**Ubap2l (Ubiquitin associated protein 2-like), Rattus norvegicus**

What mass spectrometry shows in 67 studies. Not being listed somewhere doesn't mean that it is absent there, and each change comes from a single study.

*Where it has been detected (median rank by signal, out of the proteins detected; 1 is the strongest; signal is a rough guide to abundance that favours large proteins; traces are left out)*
- INS-1 cells | no. 510 of 5000 (1 study)
- INS-1E cells | no. 620 of 6300 (2 studies, 420 to 810)
- heart primordium | no. 690 of 7200 (1 study)
- neurointermediate lobe of pituitary | no. 800 of 7000 (1 study)
- cardiomyocytes | no. 680 of 4000 (3 studies, 480 to 890)
- primitive heart tube | no. 920 of 7100 (1 study)
- cultured neuronal cells | no. 870 of 6300 (1 study)
- astrocytes | no. 700 of 3700 (1 study)
- medial prefrontal cortex | no. 860 of 4500 (1 study)
- visual cortex | no. 580 of 1900 (1 study)
- cardiac fibroblasts | no. 730 of 2800 (1 study)
- cortical neurons | no. 830 of 3300 (2 studies, 830 to 840)
- NR8383 cells | no. 1200 of 6000 (1 study)
- RCS cells | no. 900 of 3400 (1 study)
- PC12 cells | no. 970 of 3700 (2 studies, 820 to 1100)
- atrial cardiomyocytes | no. 1100 of 4400 (1 study)
- R28 cells | no. 1100 of 4200 (1 study)
- medial amygdala | no. 1200 of 4500 (1 study)
- ovary | no. 950 of 2400 (1 study)
- thymus | no. 1200 of 3800 (1 study)
- ependymal cells | no. 710 of 1100 (1 study)
- right atrium | no. 1600 of 5700 (1 study)
- left atrium | no. 1700 of 5600 (1 study)
- lung | no. 2000 of 7600 (2 studies, 1800 to 2200)
- bone marrow mesenchymal stromal cells | no. 2000 of 7300 (1 study)
- left ventricle | no. 1700 of 5400 (1 study)
- cerebellum molecular layer | no. 1700 of 5100 (1 study)
- hippocampus | no. 1600 of 4600 (8 studies, middle half 1200 to 2100)
- right ventricle | no. 1800 of 5300 (1 study)
- heart | no. 1600 of 4300 (8 studies, middle half 1200 to 2200)
- nucleus accumbens | no. 2000 of 5900 (2 studies, 1400 to 2500)
- cardiomyocyte-neuron co-culture | no. 1300 of 2500 (1 study)
- frontal cortex | no. 2000 of 5800 (2 studies, 1300 to 2700)
- testis | no. 1700 of 4400 (2 studies, 1700 to 1800)
- heart left ventricle | no. 1500 of 3300 (2 studies, 1400 to 1700)
- liver | no. 1700 of 3900 (6 studies, 860 to 2600)
- brain | no. 1700 of 3900 (3 studies, 1700 to 2000)
- cerebellar white matter | no. 2100 of 4900 (1 study)
- kidney | no. 2600 of 7300 (3 studies, 2300 to 2600)
- neocortex | no. 1800 of 3300 (1 study)
- glomerulus | no. 2600 of 6200 (1 study)
- kidney tubules | no. 2600 of 5900 (1 study)
- submandibular gland | no. 2400 of 4700 (1 study)
- skeletal muscle | no. 2100 of 3400 (1 study)
- cerebral cortex | no. 2300 of 3900 (1 study)
- prostate | no. 2400 of 3900 (1 study)

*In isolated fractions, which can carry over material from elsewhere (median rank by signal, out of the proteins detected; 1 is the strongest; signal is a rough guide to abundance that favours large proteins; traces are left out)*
- INS-1E cells, membranes | no. 660 of 9300 (1 study)
- L6 myoblasts, membranes | no. 660 of 6200 (1 study)
- INS-1E cells, nucleus | no. 960 of 9300 (1 study)
- right ventricle, mitochondria | no. 530 of 2500 (1 study)
- INS-1E cells, cytoplasm | no. 1000 of 6800 (1 study)
- cultured neuronal cells, culture medium | no. 860 of 2900 (1 study)
- frontal cortex, synaptosomes | no. 1700 of 6700 (1 study)

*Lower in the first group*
- membrane-enriched fraction of rat L6 myoblast cell line differentiated into myotubes | 3 days of differentiation vs undifferentiated myoblasts | 1.3× (n=3)

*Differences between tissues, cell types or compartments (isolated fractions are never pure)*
- femoral bone tissue of rats | defect callus with scaffold vs contralateral bone, diabetic rats, 21 days | 1.6× higher (n=4)

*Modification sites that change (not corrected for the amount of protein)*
- S116 phosphorylation (A0A0G2JYC6): differentiated rat L6 myotubes | hyperosmotic stress vs untreated | 2.4× higher (n=3)
- S416 phosphorylation (A0A0G2JYC6): differentiated rat L6 myotubes | DNP vs untreated | 2.7× lower (n=4)
- S605 phosphorylation (A0A0G2JYC6): differentiated rat L6 myotubes | thapsigargin vs untreated | 1.8× lower (n=4)
- S609 phosphorylation (A0A0G2JYC6): differentiated rat L6 myotubes | hyperosmotic stress vs untreated | 6.2× lower (n=3)
- S859 phosphorylation (A0A0G2JYC6): differentiated rat L6 myotubes | berberine vs untreated | 6.9× higher (n=4)
- S859 phosphorylation (A0A0G2JYC6): differentiated rat L6 myotubes | DNP vs untreated | 28× higher (n=4)